Title: N-Acetylglucosaminylasparagine

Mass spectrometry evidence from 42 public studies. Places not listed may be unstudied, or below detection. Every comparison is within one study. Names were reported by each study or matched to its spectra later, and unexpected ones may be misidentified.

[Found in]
* blood plasma (Homo sapiens): 10 studies
* urine (Homo sapiens): 3 studies
* cecal contents (Mus musculus): 3 studies
* blood serum (Mus musculus): 3 studies
* skeletal muscle (Bos taurus): 2 studies
* feces (Homo sapiens): 2 studies
* blood plasma (Mus musculus): 2 studies
* right ventricle (Rattus norvegicus): 2 studies
* MDCK cells (Canis lupus familiaris): 1 study
* blood serum (Homo sapiens): 1 study
* blood serum (Homo sapiens with Plasmodium falciparum): 1 study
* liver (Homo sapiens): 1 study
* jejunum lumen (Homo sapiens): 1 study
* intestinal lumen (Homo sapiens): 1 study
* stool (Homo sapiens): 1 study
* fallopian tube epithelial cells (Homo sapiens): 1 study
* ovarian cancer cells (Homo sapiens): 1 study
* esophagus (Homo sapiens): 1 study
* cerebrospinal fluid (Homo sapiens): 1 study
* cecal contents (Mus musculus with Clostridioides difficile): 1 study
* feces (Mus musculus): 1 study
* hippocampus (Mus musculus): 1 study
* hypothalamus (Mus musculus): 1 study
* medulla (Mus musculus): 1 study
* midbrain (Mus musculus): 1 study
* olfactory bulb (Mus musculus): 1 study
* pons (Mus musculus): 1 study
* thalamus (Mus musculus): 1 study
* basal ganglia (Mus musculus): 1 study
* cecum (Mus musculus with Escherichia coli): 1 study
* cecum (Mus musculus): 1 study
* liver (Mus musculus): 1 study
* spleen B cells (Mus musculus): 1 study
* cecal contents (Mus musculus with Eggerthella lenta): 1 study
* large intestine contents (Mus musculus): 1 study
* large intestine contents (Mus musculus with Eggerthella lenta): 1 study
* small intestine contents (Mus musculus): 1 study
* small intestine contents (Mus musculus with Eggerthella lenta): 1 study
* cultured kidney cells (Mus musculus): 1 study
* heart (Mus musculus): 1 study
* colon contents (Mus musculus): 1 study
* colon mucosa (Mus musculus): 1 study
* distal small intestine contents (Mus musculus): 1 study
* rumen fluid (Ovis aries): 1 study
* hippocampus (Rattus norvegicus): 1 study
* blood plasma (Rattus norvegicus): 1 study
* feces (microbial community with Homo sapiens): 1 study

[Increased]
* EDTA blood plasma of 10-month-old male db/db mice vs EDTA blood plasma of 10-month-old male db/m mice | db/db diabetic vs db/m control, both at night (ZT17) | 3× (n=3)
* luminal contents of the cecum of C57BL/6 mice | amoxicillin vs vehicle | 47× (n=6)
* luminal contents of the colon of C57BL/6 mice | amoxicillin vs vehicle | 38× (n=5)
* esophageal mucosa tissue from people with or without esophageal squamous cell carcinoma | early stage ESCC tumour vs normal tissue | 1.8× (n=16)

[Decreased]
* serum of male C57BL/6 STAM-model mice at 7 weeks of age | STZ plus high-fat diet (STAM) vs control at 7 weeks of age | 1.7× (n=5)
* cecal content of cefoperazone-treated adult C57BL/6 mice | 24 h after C. difficile challenge vs before challenge | 11× (n=7)
* cecal content of cefoperazone-treated adult C57BL/6 mice | 30 h after C. difficile challenge vs before challenge | 21× (n=7)
* right ventricular free wall of adult male rats | SC144 vs vehicle, both in monocrotaline rats | 1.5× (n=10)
* cooked pectoralis profundus muscle of Black Angus cattle | pasture-finished vs grain-finished | 1.7× (n=18)